Ighv10-3 – Immunoglobulin heavy variable V10-3, Mus musculus

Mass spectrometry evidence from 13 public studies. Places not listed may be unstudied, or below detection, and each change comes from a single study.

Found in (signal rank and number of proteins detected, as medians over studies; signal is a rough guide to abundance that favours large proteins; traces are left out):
- afferent mesenteric lymph; no. 130 of 330 (1 study)
- efferent mesenteric lymph; no. 150 of 350 (1 study)
- blood plasma; no. 240 of 390 (4 studies, 150 to 590)
- bloodstream-form parasites (Trypanosoma brucei brucei with Mus musculus); no. 1500 of 5300 (1 study)
- cerebrospinal fluid; no. 1300 of 2100 (2 studies, 1100 to 1500)
- thoracic aorta; no. 3900 of 7900 (1 study)
- kidney glomerulus; no. 4200 of 8800 (1 study)
- kidney; no. 5000 of 8100 (2 studies, 4400 to 5600)

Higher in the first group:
- bleomycin-induced fibrosis at day 28 vs healthy day 0 — lung tissue of mice — 2.7x (n=4)
- 4 weeks vs 1 week of age — spleen of C57BL/6J mice — 2.2x (n=10)

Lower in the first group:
- pexidartinib (PLX3397) microglia depletion vs untreated control — cerebrospinal fluid of 3-month-old C57BL/6J mice — 1.8x (n=9)
- 4 weeks vs 1 week of age — kidney of C57BL/6J mice — quantified only in 1 week (n=10)